# Exosc1, Exosome complex component CSL4 in Mus musculus

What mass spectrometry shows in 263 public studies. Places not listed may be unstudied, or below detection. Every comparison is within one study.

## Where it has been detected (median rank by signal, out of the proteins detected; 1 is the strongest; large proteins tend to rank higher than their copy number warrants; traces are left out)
  pancreatic cancer organoids | rank 1100 of 5100 (1 study)
  pluripotent stem cells | rank 1400 of 7000 (1 study)
  small cell lung cancer cells | rank 1400 of 5700 (1 study)
  intestinal crypts | rank 1200 of 4100 (1 study)
  CD4+ T cells | rank 1700 of 7100 (7 studies, 1300 to 4300)
  T cells | rank 1700 of 6800 (2 studies)
  B cells | rank 1700 of 6000 (3 studies, 1500 to 4800)
  marginal zone B cells | rank 1500 of 4900 (1 study)
  splenic marginal zone B cells | rank 1500 of 4900 (1 study)
  CD8+ T cells | rank 1800 of 6500 (12 studies, middle half 1600 to 2100)
  activated splenocytes | rank 1600 of 5000 (1 study)
  J774A.1 cells | rank 1800 of 5900 (1 study)
  naive CD8+ T cells | rank 1600 of 4700 (2 studies)
  muscle satellite cells | rank 1200 of 2700 (1 study)
  mIMCD-3 cells | rank 1700 of 5100 (2 studies, 1400 to 2000)
  somites | rank 2200 of 7500 (1 study)
  mammary tumor cells | rank 1300 of 2700 (1 study)
  N9 microglia | rank 2000 of 6300 (1 study)
  kidney medullary cells | rank 1700 of 4200 (1 study)
  spleen T cells | rank 1500 of 3300 (1 study)
  Paneth cells (Mus musculus with Salmonella enterica) | rank 1700 of 4600 (1 study)
  anterior presomitic mesoderm | rank 2300 of 7500 (1 study)
  Paneth cells | rank 1800 of 4600 (1 study)
  IMG microglial cells | rank 2300 of 7700 (2 studies, 2000 to 2600)
  posterior presomitic mesoderm | rank 2300 of 7400 (1 study)
  dorsal root ganglion | rank 2500 of 8800 (2 studies, 2100 to 3000)
  spleen B cells | rank 2100 of 5900 (2 studies, 2000 to 2100)
  RAW264.7 cells | rank 2000 of 5100 (4 studies, 1600 to 2700)
  splenic red pulp macrophages | rank 2200 of 6400 (1 study)
  spinal cord stem cell cultures | rank 2500 of 7700 (1 study)
  cytotoxic T cells | rank 2300 of 6600 (5 studies, 2300 to 3000)
  Neuro-2a cells | rank 2400 of 6900 (3 studies, 1900 to 2700)
  pancreatic cancer cells | rank 2400 of 7100 (1 study)
  cancer-associated fibroblasts | rank 2100 of 5500 (1 study)
  B16-F10 cells | rank 2500 of 7400 (1 study)
  NSC-34 cells | rank 2300 of 6300 (1 study)
  lineage-negative bone marrow cells | rank 1800 of 4000 (1 study)
  hematopoietic progenitor cells | rank 2400 of 6600 (1 study)
  peritoneal macrophages | rank 2500 of 6800 (1 study)
  activated B cells | rank 2600 of 7800 (2 studies, 2600 to 2700)
  natural killer cells | rank 2000 of 4600 (2 studies, 1700 to 2400)
  Hepa 1-6 cells | rank 2400 of 6100 (2 studies, 710 to 4000)
  Y1 cells | rank 1800 of 3400 (1 study)
  cultured microglia | rank 2600 of 7000 (1 study)
  blood progenitor cells | rank 2900 of 8300 (1 study)
  immortalized bone marrow-derived macrophages | rank 2300 of 5100 (3 studies, 1600 to 2400)
  T-cell blasts | rank 2000 of 4100 (1 study)
  lymph node T cells | rank 2700 of 7000 (1 study)
  immortalized macrophages | rank 2300 of 4900 (1 study)
  retinal progenitor cells | rank 2300 of 4700 (1 study)
  reticulocytes | rank 1700 of 2700 (1 study)
  thymus | rank 3000 of 7800 (3 studies, 1900 to 3500)
  hepatoma cells | rank 3100 of 8600 (1 study)
  primary myoblasts | rank 2400 of 5000 (2 studies, 2400 to 2500)
  embryonic stem cells | rank 2400 of 5100 (22 studies, middle half 2000 to 2900)
  induced regulatory T cells | rank 2100 of 3800 (1 study)
  colon | rank 3200 of 8800 (3 studies, 3000 to 4700)
  embryonic fibroblasts | rank 2800 of 6400 (19 studies, middle half 2500 to 3900)
  ovary | rank 3100 of 7900 (1 study)
  γδT17 cells | rank 2700 of 6100 (1 study)
  preCFU-E bone marrow progenitors | rank 2300 of 4400 (1 study)
  bone marrow pro/pre-B cells | rank 2300 of 4200 (1 study)
  preMegE bone marrow progenitors | rank 2300 of 4200 (1 study)
  neural stem cells | rank 2800 of 6500 (2 studies, 2700 to 3000)
  cortical GFP-negative cells | rank 2400 of 4700 (1 study)
  activated CD4+ T cells | rank 2400 of 4600 (2 studies, 2400 to 2500)
  head | rank 2700 of 5800 (1 study)
  inhibitory forebrain neurons | rank 2200 of 3800 (1 study)
  BV-2 cells | rank 2900 of 6200 (3 studies, 2100 to 3200)
  bone marrow inflammatory monocytes | rank 3000 of 6700 (1 study)
  microglia | rank 3000 of 6300 (7 studies, 1300 to 3400)
  fetal liver HSPCs | rank 2300 of 3800 (1 study)
  naive CD4+ T cells | rank 2400 of 3800 (3 studies, 2000 to 2600)
  gastruloids | rank 2700 of 5000 (1 study)
  alveolar macrophages | rank 2400 of 4000 (1 study)
  BMA3.1A7 cells | rank 2900 of 5500 (1 study)
  liver-recruited macrophages | rank 2600 of 4600 (1 study)
  C2C12 cells | rank 3000 of 6100 (2 studies, 2700 to 3400)
  embryo | rank 3000 of 5700 (1 study)
  kidney | rank 3500 of 7900 (5 studies, 3000 to 5800)
  GT1-7 cells | rank 2400 of 3700 (1 study)
  CGR8 cells | rank 3100 of 6000 (1 study)
  lung adenocarcinoma cells | rank 3000 of 5500 (1 study)
  MutuDC cells | rank 3200 of 6400 (1 study)
  spleen | rank 3500 of 7800 (8 studies, middle half 3100 to 3800)
  LLC cells | rank 3000 of 5500 (1 study)
  round spermatids | rank 3200 of 6100 (2 studies, 3100 to 3200)
  blastocyst | rank 2700 of 4400 (3 studies, 2500 to 2800)
  B16 cells | rank 3100 of 5600 (1 study)
  Th2 cells | rank 3500 of 7200 (2 studies, 2800 to 4200)
  astrocytes | rank 3400 of 6800 (2 studies, 2900 to 4000)
  LM3 cells | rank 3200 of 5800 (1 study)
  neural retina | rank 3300 of 6200 (2 studies, 2900 to 3800)
  MEF cells | rank 3000 of 5100 (1 study)
  peritoneal exudate cells | rank 3000 of 4700 (1 study)
  hepatocytes | rank 3700 of 7100 (2 studies, 2700 to 4700)
  glomerulus | rank 3800 of 7400 (2 studies, 2000 to 5600)
  intestinal epithelial cells | rank 3800 of 7300 (1 study)
  forebrain excitatory neurons | rank 3000 of 4700 (1 study)
  spermatocytes | rank 3700 of 7000 (1 study)
  Ba/F3 cells | rank 3400 of 5700 (1 study)
  bone marrow monocytes | rank 2900 of 4100 (1 study)
  fibroblasts | rank 3600 of 6400 (2 studies, 2600 to 4500)
  muscle stem cells | rank 3400 of 5900 (2 studies, 2900 to 4000)
  testis | rank 4400 of 9500 (2 studies, 3700 to 5200)
  spermatogonia | rank 3500 of 5900 (2 studies, 3200 to 3900)
  tenocytes | rank 3600 of 6200 (1 study)
  cardiac outflow tract | rank 3700 of 6200 (1 study)
  embryonic cerebral cortex | rank 3700 of 6200 (2 studies, 3300 to 4000)
  retina | rank 3700 of 6100 (5 studies, 2300 to 4600)
  bone marrow-derived macrophages | rank 3800 of 6400 (4 studies, 3400 to 5200)
  spinal cord macrophages | rank 4300 of 8400 (1 study)
  liver | rank 3800 of 6400 (19 studies, middle half 3300 to 4400)
  cortical astrocytes | rank 3900 of 6500 (1 study)
  colon epithelium (Mus musculus with Citrobacter rodentium) | rank 3800 of 6300 (1 study)
  subcutaneous white adipose tissue | rank 4000 of 6900 (2 studies, 3300 to 4700)
  pancreas | rank 4400 of 7900 (1 study)
  paw skin | rank 4100 of 6900 (2 studies, 3600 to 4600)
  neocortex | rank 3600 of 5100 (1 study)
  liver sinusoidal endothelial cells | rank 4000 of 6500 (1 study)
  iKras PDAC cells | rank 3600 of 5100 (1 study)
  neuroblastoma tumor | rank 4500 of 8200 (2 studies, 2800 to 6300)
  glomeruli | rank 4900 of 9700 (1 study)
  thoracic aorta | rank 4500 of 7900 (1 study)
  brain endothelial cells | rank 3800 of 5500 (1 study)
  pancreatic islets | rank 4700 of 8500 (2 studies, 4000 to 5300)
  ML-1 cells | rank 4300 of 7000 (1 study)
  stomach | rank 4700 of 8000 (2 studies, 3600 to 5800)
  AML cells | rank 3900 of 5600 (1 study)
  lung | rank 4900 of 8400 (5 studies, 3600 to 6300)
  colon epithelial cells | rank 4400 of 6800 (3 studies, 2900 to 4800)
  NIH-3T3 cells | rank 4500 of 6800 (2 studies, 4200 to 4700)
  cortical neurons | rank 4700 of 7000 (2 studies, 3500 to 6000)
  forebrain | rank 5100 of 7600 (1 study)
  visceral adipose tissue | rank 5600 of 8700 (1 study)
  subcutaneous adipose tissue | rank 5600 of 8700 (1 study)
  intestine | rank 5400 of 8000 (1 study)
  brain | rank 6000 of 9400 (3 studies, 3300 to 6500)
  primary neurons | rank 6200 of 9200 (1 study)

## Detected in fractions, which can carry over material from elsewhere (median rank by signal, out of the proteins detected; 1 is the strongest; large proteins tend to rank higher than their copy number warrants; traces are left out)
  C2C12 cells, nucleus | rank 1100 of 5800 (1 study)
  embryonic stem cells, nucleus | rank 1100 of 4900 (2 studies, 870 to 1300)
  pluripotent stem cells, chromatin | rank 1200 of 5600 (1 study)
  embryonic stem cells, chromatin | rank 1500 of 6100 (2 studies, 1100 to 1900)

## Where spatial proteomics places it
  nucleus | liver

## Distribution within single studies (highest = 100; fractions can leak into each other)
  microglia 100, BV-2 cells 39, cultured microglia 25
  dorsal root ganglion 100, paw skin 71, sciatic nerve 27, dorsal spinal cord 16

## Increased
  blastocyst vs full-grown oocyte — blastocysts from C57BL/6J female x PWK/PhJ male mice, cultured in vitro from 8-cell embryos vs full-grown oocytes of C57BL/6J female mice — quantified only in Blastocyst (n=2)
  day 3 vs day 0 of reprogramming, wild-type — mouse embryonic fibroblasts and early iPSC colonies during reprogramming with Yamanaka factors — 1.5× (n=3)
  medium from Atg7 knockout adipocytes vs medium from wild type adipocytes, both on high-fat diet — medium conditioned for 24 h by gonadal white adipose tissue adipocytes from high-fat-diet-fed mice — 1.7× (n=4)
  valinomycin vs vehicle — mouse NIH-3T3 fibroblasts — quantified only in Valinomycin (n=3)
  Maea conditional knockout (Vav1-Cre) vs wild type — sorted blood reticulocytes of mice — 1.4× (n=2)

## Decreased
  Ybx1 shRNA knockdown vs non-targeting shRNA — mouse Ba/F3 pro-B cells expressing JAK2 V617F — 1.7× (n=4)
  Compound 27 Elovl1 inhibitor (5 days) vs vehicle — cytoplasmic fraction of bone marrow cells from INR leukemic mice co-cultured with bone marrow endothelial cells — 1.7× (n=3)
  Compound 27 Elovl1 inhibitor (7 days) vs vehicle — membrane fraction of bone marrow cells from INR leukemic mice co-cultured with bone marrow endothelial cells — 3.1× (n=3)
  C. rodentium-attached vs non-attached cells, wild-type infection at 6 dpi — EpCAM+ colonic epithelial cells sorted from distal colon of C57BL/6 mice — 1.6× (n=3)
  C. rodentium-attached vs non-attached cells, CRM12 infection at 6 dpi — EpCAM+ colonic epithelial cells sorted from distal colon of C57BL/6 mice — 1.3× (n=3)
  differentiated enterocyte-like state (Wnt inhibition with IWP-2) vs crypt-like state (Wnt stimulation with CHIR99021) — mini-gut organoids grown from mouse Lgr5+ intestinal stem cells in Matrigel — 1.7× (n=3)
  differentiated (Wnt inhibition, IWP-2) vs crypt-like (Wnt stimulation, CHIR99021) — mini-gut organoids grown in Matrigel from mouse Lgr5+ intestinal stem cells — 1.8× (n=3)
  4 weeks vs 1 week of age — kidney of C57BL/6J mice — 1.5× (n=10)
  poly(I:C) (10 µg/ml, 24 h) vs untrained — macrophages differentiated in culture from mouse Hoxb8 progenitors with M-CSF — 1.6× (n=4)
  postnatal day 5 vs day 2 — oocytes isolated from mouse ovaries — 2.7× (n=6)
  cold (5 °C) vs thermoneutral (30 °C), 3 weeks — subcutaneous white adipose tissue of male C57BL/6J mice — 1.6× (n=5)

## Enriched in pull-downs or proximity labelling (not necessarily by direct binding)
  mTurbo-RBM7 (10 min biotin) vs untagged cells (10 min biotin) — streptavidin pull-downs from mouse embryonic stem cells — quantified only in RBM7 10 min (n=3)
  DIS3L-GFP pull-down vs wild-type mock pull-down — anti-GFP pull-downs from liver of Dis3l-GFP knock-in mice and wild-type mice — quantified only in Liver DIS3L-GFP (n=2)

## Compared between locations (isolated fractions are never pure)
  dorsal spinal cord vs dorsal root ganglia — Mus musculus — 6.1× lower (n=6)
  kidney vs liver, ZT7 — Mus musculus nuclear extract — 1.8× lower (n=3)
  liver vs brain — Mus musculus — 1.5× higher (n=2)
  lung vs liver, ZT7 — Mus musculus nuclear extract — 2.3× lower (n=3)
  sorted mast cells vs total peritoneal exudate cells — Mus musculus — 1.8× lower (n=6)
  TIS vs parental cell lysate — Mus musculus T-cell blasts — quantified only in CD4 T cells (n=3)
  TIS vs parental cell lysate — Mus musculus T-cell blasts — quantified only in CD8 T cells (n=3)
  exosomes vs parental cell lysate — Mus musculus T-cell blasts — quantified only in CD8 T cells (n=3)